ZZZ3 – ZZ-type zinc finger-containing protein 3, Homo sapiens [Q8IYH5]

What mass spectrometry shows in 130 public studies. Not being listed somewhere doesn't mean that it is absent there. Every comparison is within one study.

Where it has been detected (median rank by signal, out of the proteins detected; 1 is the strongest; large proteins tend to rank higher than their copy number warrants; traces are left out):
• colon cancer cells; rank 1400 of 6100 (1 study)
• 1321N1 cells; rank 2000 of 11000 (1 study)
• OCI-AML3 cells; rank 1400 of 4300 (1 study)
• K029A cells; rank 2100 of 6300 (1 study)
• HFFF-TERT fibroblasts (Homo sapiens with human cytomegalovirus); rank 2600 of 5800 (1 study)
• 2-cell embryo; rank 2600 of 6100 (1 study)
• Flp-In T-REx 293 cells; rank 3200 of 8300 (1 study)
• germinal vesicle oocytes; rank 3000 of 6000 (1 study)
• cancer cell lines; rank 3300 of 7300 (1 study)
• KBM-7 cells; rank 3400 of 7500 (1 study)
• Jurkat cells; rank 3500 of 8100 (2 studies, 3000 to 4100)
• soleus muscle; rank 3000 of 5800 (1 study)
• cerebral organoids; rank 3100 of 6100 (1 study)
• JJN-3 cells; rank 3700 of 8400 (1 study)
• iPSC-derived retinal pigment epithelium; rank 3600 of 7600 (1 study)
• D283 Med cells; rank 4000 of 9600 (1 study)
• HAP1 cells; rank 3800 of 8300 (2 studies, 2200 to 5400)
• Hs 578T cells; rank 3100 of 5500 (1 study)
• stem cell-derived cerebral organoids; rank 3200 of 5600 (1 study)
• HEK293T cells; rank 3700 of 7300 (11 studies, middle half 3100 to 4100)
• embryoid bodies; rank 3700 of 7200 (1 study)
• KYSE-270 cells; rank 4000 of 8300 (1 study)
• SEM cells; rank 4000 of 8100 (1 study)
• medulloblastoma; rank 3800 of 7200 (1 study)
• SK-MEL-28 cells; rank 4800 of 11000 (1 study)
• RKO cells; rank 3900 of 7000 (1 study)
• CD4+CCR6- T cells; rank 3400 of 5000 (1 study)
• LM2 cells; rank 4100 of 7100 (1 study)
• RC-K8 cells; rank 4300 of 7800 (1 study)
• CD4+ T cells; rank 4300 of 7700 (1 study)
• T-REx-293 cells; rank 4700 of 8900 (1 study)
• foreskin fibroblasts; rank 4200 of 7200 (1 study)
• NCI-H929 cells; rank 4600 of 8500 (1 study)
• MD55A3 cells; rank 4400 of 7700 (1 study)
• HT-29 cells; rank 4200 of 6800 (1 study)
• SH-SY5Y cells; rank 4800 of 8700 (3 studies, 4400 to 5200)
• choroid plexus organoids; rank 4100 of 6300 (1 study)
• iPSC-derived neural cells; rank 4800 of 8300 (1 study)
• trophectoderm-like cells; rank 4900 of 8600 (1 study)
• HT-1080 cells; rank 4900 of 8500 (2 studies, 4100 to 5700)
• Huh7 cells; rank 5000 of 8900 (2 studies, 4600 to 5400)
• Merkel cell carcinoma xenograft tumor (Homo sapiens with Mus musculus); rank 5500 of 11000 (1 study)
• OCI-Ly1 cells; rank 4800 of 7900 (1 study)
• T-ALL cells; rank 4700 of 7500 (1 study)
• A375 cells; rank 4900 of 7900 (2 studies, 3600 to 6200)
• DAOY cells; rank 4600 of 7000 (1 study)
• iPSC-derived midbrain progenitor cells; rank 4500 of 6700 (1 study)
• Huh7 cells (Homo sapiens with MERS coronavirus); rank 4600 of 6900 (1 study)
• MDA-MB-231 cells; rank 4400 of 6400 (3 studies, 3700 to 6300)
• iPSC-derived cardiomyocytes; rank 5100 of 8600 (2 studies, 4000 to 6200)
• MDA-MB-468 cells; rank 5800 of 11000 (1 study)
• mesenchymal stem cells; rank 4700 of 6800 (1 study)
• MM.1S cells; rank 4900 of 7600 (2 studies, 4400 to 5500)
• Ewing sarcoma cells; rank 4900 of 7300 (1 study)
• U2OS cells; rank 5200 of 8000 (1 study)
• HEK293 cells; rank 5400 of 8700 (7 studies, 1800 to 6300)
• LP-1 cells; rank 5300 of 8100 (1 study)
• KCNR cells; rank 5500 of 8700 (1 study)
• U937 cells; rank 5100 of 7300 (1 study)
• MCF7 and T47D cells; rank 5200 of 7400 (1 study)
• MIA PaCa-2 cells; rank 5300 of 7800 (2 studies, 4800 to 5900)
• MAST109 cells; rank 5700 of 8700 (1 study)
• LS180 cells; rank 6500 of 11000 (1 study)
• ARPE-19 cells; rank 5700 of 8300 (1 study)
• Mast97 cells; rank 6000 of 8700 (1 study)
• HCT116 cells; rank 6700 of 11000 (1 study)
• iPSC-derived dopaminergic neurons; rank 6100 of 8800 (1 study)
• prostate cancer cells; rank 6500 of 9600 (1 study)

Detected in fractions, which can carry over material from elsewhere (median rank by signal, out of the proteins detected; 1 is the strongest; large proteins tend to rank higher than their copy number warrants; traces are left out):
• MDA-MB-231 cells, mitochondria; rank 620 of 2100 (1 study)
• T47D cells, mitochondria; rank 620 of 2100 (1 study)
• Huh7 cells, nucleus; rank 1200 of 4200 (1 study)

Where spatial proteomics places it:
• nucleus; NCI-H1568 cells, NCI-H1975 cells, NCI-H2009 cells, NCI-H727 cells, HEK293 cells
• nucleosol; HCC827 cells, MCF7 cells, NCI-H322 cells

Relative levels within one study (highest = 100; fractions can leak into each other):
• bone cancer cell lines 100, autonomic ganglia cancer cell lines 90, endometrium cancer cell lines 81, urinary tract cancer cells 79, down to biliary tract cancer cell lines 36
• KYSE-270 cells 100, COR-L24 cells 21, SU.86.86 cells 9
• fractions of neural stem cells: nucleus 100, whole 25, cytosol 19

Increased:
• EBV infection (2 days) vs uninfected [primary B cells isolated from human peripheral blood and cultured]: 1.3× (n=3)
• FBL knockdown vs scrambled control, 96 h [cultured human cells]: 1.4× (n=3)
• chronic heat stress 39 °C for 1 day vs 37 °C, wild type [human HEK293T cells]: 1.7× (n=3)
• NDUFA8 knockout vs wild type [human HEK293T cells]: 1.6× (n=3)
• day 7 of differentiation vs day 0 iPSCs [human Ff-I01 iPSCs differentiated into hepatocyte-like cells in 2D culture]: 1.5× (n=3)
• day 9 of differentiation vs day 0 iPSCs [human Ff-I01 iPSCs differentiated into hepatocyte-like cells in 2D culture]: 1.5× (n=3)
• day 11 of differentiation vs day 0 iPSCs [human Ff-I01 iPSCs differentiated into hepatocyte-like cells in 2D culture]: 1.5× (n=3)

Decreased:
• 5 µM FRB44 vs untreated [patient-derived GNS166 glioma stem cells cultured as adherent neural stem cell cultures]: 2.5× (n=4)
• 5 µM FRB56 vs untreated [patient-derived GNS166 glioma stem cells cultured as adherent neural stem cell cultures]: 1.7× (n=4)
• ATP5F1B knockout vs wild type [human HEK293 cells]: 1.7× (n=3)
• hypoxia (1% O2, 1 week) vs normoxia (21% O2) [human HEK293 wild-type cells]: 2× (n=3)
• acetaminophen vs DMSO vehicle [human HepG2 hepatoma cells]: 1.7× (n=3)
• replicative senescence vs proliferative cells [human IMR90 lung fibroblasts]: 1.6× (n=4)
• day 60 vs day 5 of maturation, wild type [human iPSC-derived cardiomyocytes]: quantified only in WT day 5 (n=3)
• day 60 vs day 5 of maturation, cTnC D65A mutant [human iPSC-derived cardiomyocytes]: quantified only in D65A day 5 (n=3)
• day 10 of neuronal differentiation vs undifferentiated iPSCs [human KOLF2.1J iPSCs differentiated into neurons in culture]: 1.7× (n=5)
• palbociclib (7 days) vs DMSO, in serum-containing medium [human MDA-MB-231 breast cancer cells]: 1.3× (n=2)
• E14 (1 µM, 18 h) vs DMSO [human MM.1S multiple myeloma cells]: 1.6× (n=4)
• doxycycline-induced CDS2 knockout vs DMSO vehicle [human OMM2.5 uveal melanoma cells expressing Cas9 with a doxycycline-inducible CDS2 sgRNA]: 1.3× (n=3)
• day 59 duct-like organoids vs day 13 pancreatic progenitors [pancreatic cells differentiated in vitro from human embryonic stem cell line HUES8]: 1.7× (n=3)
• H2O2 (60 min) vs untreated [chromatin fraction of human U2OS cells]: 1.5× (n=4)

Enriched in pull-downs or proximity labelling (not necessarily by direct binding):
• RAF1 catalytic domain-TurboID vs GFP-TurboID, both amino acid starved for 30 min [streptavidin pull-downs of biotinylated proteins from human cells with doxycycline-inducible TurboID fusions]: quantified only in CAT AA starved (n=3)
• guanidine-extracted ECM-enriched fraction vs tissue lysis buffer soluble fraction [engineered vascular tissues (fibrin-based 3D hydrogels) from primary human aortic smooth muscle cells, deglycosylated]: 8.9× (n=7)
• anti-IGF2BP3 pull-down vs control IgG, DMSO vehicle [anti-IGF2BP3 or control IgG immunoprecipitates from human HCT116 cells]: quantified only in IGF2BP3 DMSO (n=3)
• anti-IGF2BP3 pull-down vs control IgG, tunicamycin [anti-IGF2BP3 or control IgG immunoprecipitates from human HCT116 cells]: quantified only in IGF2BP3 tunicamycin (n=3)
• anti-IGF2BP3 pull-down with RNase wash vs control IgG, DMSO vehicle [anti-IGF2BP3 or control IgG immunoprecipitates from human HCT116 cells]: quantified only in IGF2BP3 DMSO RNase (n=3)
• LYN-miniTurbo pull-down vs GFP-miniTurbo, both DMSO [streptavidin pull-downs of miniTurbo proximity labelling in human Flp-In T-REx 293 cells]: 3.4× (n=3)
• HDAC1-BirA* pull-down vs BirA*-NLS [streptavidin pull-downs from human HEK293T cells transiently expressing BirA* fusion proteins]: 2.5× (n=3)
• BirA*-CoREST1 pull-down vs BirA*-NLS [streptavidin pull-downs from human HEK293T cells transiently expressing BirA* fusion proteins]: 3.2× (n=3)
• BirA*-PHF21A pull-down vs BirA*-NLS [streptavidin pull-downs from human HEK293T cells transiently expressing BirA* fusion proteins]: 5.4× (n=3)
• Myc-BirA*-PARP-7 proximity labeling vs GFP-PARP-7 control [NeutrAvidin pull-downs of biotinylated proteins from human HEK293T cells overexpressing PARP-7 fusion proteins]: quantified only in BirA*-PARP-7 (n=2)
• organic solvent extraction followed by Ti4+-IMAC capture vs total cell lysate [human 293T cells]: quantified only in Ti4+-IMAC capture (n=3)
• MAFG miniTurbo pull-down (DMSO) vs NLS-miniTurbo control [streptavidin pull-downs of biotinylated proteins from human HEK293T cells expressing miniTurbo fusions]: 840× (n=2)
• APEX2-lamin A fusion vs free APEX2 [streptavidin pull-downs of biotinylated proteins from live human HEK293T cells expressing APEX2 constructs]: 2.9× (n=4)
• NUDT5 Y74F-3xFlag pull-down vs untagged control pull-down [anti-FLAG pull-downs from human HEK293T cells]: 3.8× (n=3, technical repeats)
• EZH2 ProtA-TurboID vs IgG control, after DMSO [human NCI-H69 small cell lung cancer cells]: 2.3× (n=3)
• TurboID-TRIM52 pull-down vs TurboID-EGFP pull-down, both untreated [streptavidin pull-downs of biotinylated proteins from human RKO cells expressing TurboID-TRIM52 vs streptavidin pull-downs of biotinylated proteins from human RKO cells expressing TurboID-EGFP]: quantified only in TRIM52 untreated (n=3)
• TurboID-PML wild type vs TurboID alone [streptavidin pull-downs from human U2OS cell lines stably expressing TurboID constructs]: quantified only in PML WT (n=3)
• anti-SUMO2/3 IP vs control IgG IP, in wild-type cells [immunoprecipitates from human U2OS cells]: quantified only in WT SUMO2/3 IP (n=3)
• anti-SUMO2/3 IP vs control IgG IP, in SENP3 knockout cells [immunoprecipitates from human U2OS cells]: quantified only in KO SUMO2/3 IP (n=3)
• TurboID-Δ133p53β pull-down vs TurboID alone [streptavidin pull-downs from human U2OS Flp-In T-REx cells expressing TurboID fusions, induced with tetracycline for 24 h]: 2.3× (n=3)
• SUMO2/3 pull-down vs IgG control pull-down, vehicle-treated [RIME chromatin pull-downs from human VCaP cells]: quantified only in SUMO DMSO vehicle (n=3)

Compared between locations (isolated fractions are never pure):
• nucleus vs cytosol, resting cells [Homo sapiens CD4+ T cells]: 2× higher (n=3)
• nucleus vs whole cell input [human neural stem cells]: 3.7× higher (n=4)
• nucleus vs cytosol [human neural stem cells]: 4.8× higher (n=4)

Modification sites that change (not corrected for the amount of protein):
• S113 phosphorylation (Q8IYH5): hypoxia and glucose deprivation vs normoxia and glucose-replete [human 5637 bladder cancer cells]: 1.7× lower (n=3)
• S113 phosphorylation (Q8IYH5): 10% serum (10 min) vs untreated [human cardiac myocytes (HCM) in culture]: 2.3× higher (n=4)
• S113 phosphorylation (Q8IYH5): MRTX1257 (24 h) vs DMSO [human NCI-H358 lung cancer cells]: 1.8× lower (n=4)
• S113 phosphorylation (Q8IYH5): MRTX1257 (72 h) vs DMSO [human NCI-H358 lung cancer cells]: 1.4× higher (n=4)
• S113 phosphorylation (Q8IYH5): MRTX1257 (24 h) vs DMSO [human MIA PaCa-2 pancreatic cancer cells]: 1.5× lower (n=4)
• S113 phosphorylation (Q8IYH5): cisplatin for 24 h vs untreated, V5 control cells [human OVCAR5 ovarian cancer cells]: quantified only in V5 untreated (n=4)
• S113 phosphorylation (Q8IYH5): DYRK1A(WT)-SFB overexpression vs parental [human RPE-1 retinal pigment epithelial cells]: 1.6× lower (n=4)
• S113 phosphorylation (Q8IYH5): kinase-dead DYRK1A(K188R)-SFB vs wild-type DYRK1A-SFB overexpression [human RPE-1 retinal pigment epithelial cells]: 1.9× higher (n=4)
• S113 phosphorylation (Q8IYH5): SCF (8 min) vs untreated [human skin-derived mast cells cultured from skin]: 4.8× higher (n=3)
• S113 phosphorylation (Q8IYH5): SCF (30 min) vs untreated [human skin-derived mast cells cultured from skin]: 7.4× higher (n=3)
• S113 phosphorylation (Q8IYH5): SCF (8 min) vs untreated [human skin-derived mast cells cultured from foreskin tissue]: 4.8× higher (n=3)
• S113 phosphorylation (Q8IYH5): SCF (30 min) vs untreated [human skin-derived mast cells cultured from foreskin tissue]: 7.4× higher (n=3)
• S130 and/or S131 and/or S135 phosphorylation (Q8IYH5): LB-100 (4 µM, 12 h) vs untreated [human SW-480 colorectal adenocarcinoma cells]: 1.6× lower (n=4)
• S391 phosphorylation (Q8IYH5): MRTX1257 (72 h) vs DMSO [human NCI-H358 lung cancer cells]: 1.4× higher (n=4)
• S391 phosphorylation (Q8IYH5): okadaic acid vs untreated [human retinal pigment epithelial cells]: 1.5× lower (n=3)
• S606 phosphorylation (Q8IYH5): CT45 siRNA vs control siRNA, carboplatin [human 59M ovarian cancer cells]: 2.4× lower (n=4)
• S606 phosphorylation (Q8IYH5): LB-100 (4 µM, 12 h) vs untreated [human SW-480 colorectal adenocarcinoma cells]: 2.1× lower (n=4)
• S82 phosphorylation (Q8IYH5): 30 min anti-IgM stimulation vs unstimulated, both with DMSO solvent [human BL-2 Burkitt lymphoma cells]: 1.4× lower (n=2)
• S82 phosphorylation (Q8IYH5): MRTX1257 (24 h) vs DMSO [human NCI-H358 lung cancer cells]: 2.4× lower (n=4)
• S82 phosphorylation (Q8IYH5): PIM3 overexpression vs control [human liver cancer cells]: 1.8× higher (n=3)
• S82 phosphorylation (Q8IYH5): MRTX1257 (24 h) vs DMSO [human MIA PaCa-2 pancreatic cancer cells]: 2.5× lower (n=4)
• S82 phosphorylation (Q8IYH5): vvDD-IL2 vaccinia virus infection vs mock [human PANC-1 pancreatic carcinoma cells]: 1.3× lower (n=4)
• S82 phosphorylation (Q8IYH5): LB-100 (4 µM, 12 h) vs untreated [human SW-480 colorectal adenocarcinoma cells]: 1.7× lower (n=4)
• S89 phosphorylation (Q8IYH5): ionizing irradiation vs not irradiated, scrambled shRNA [human ACHN kidney cancer cells with scrambled shRNA]: 3.4× lower (n=4)
• S89 phosphorylation (Q8IYH5): 24 h after ionizing irradiation vs not irradiated, scrambled shRNA [human ACHN kidney cancer cells with scrambled shRNA]: 4.5× lower (n=4)
• S89 phosphorylation (Q8IYH5): 30 min anti-IgM stimulation vs unstimulated, both with DMSO solvent [human BL-2 Burkitt lymphoma cells]: 2.5× higher (n=2)
• S89 phosphorylation (Q8IYH5): copanlisib (24 h) vs vehicle control (24 h) [human pancreatic ductal adenocarcinoma cells]: 2.9× higher (n=3)
• S89 phosphorylation (Q8IYH5): copanlisib plus subasumstat (24 h) vs vehicle control (24 h) [human pancreatic ductal adenocarcinoma cells]: 2.4× higher (n=3)